== LOC100191237, Lactoylglutathione lyase, Zea mays [B4F836] ==

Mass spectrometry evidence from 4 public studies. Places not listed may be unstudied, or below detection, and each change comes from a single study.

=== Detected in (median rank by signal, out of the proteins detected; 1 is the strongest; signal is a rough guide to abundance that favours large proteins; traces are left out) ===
• leaf: no. 330 of 1500 (3 studies, 250 to 1000)
• root: no. 2400 of 5200 (1 study)

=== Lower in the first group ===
• PEG osmotic stress vs control in sensitive line, in leaves of popcorn maize seedlings of the osmotic-sensitive inbred line 1877-3: 4.2× (n=3)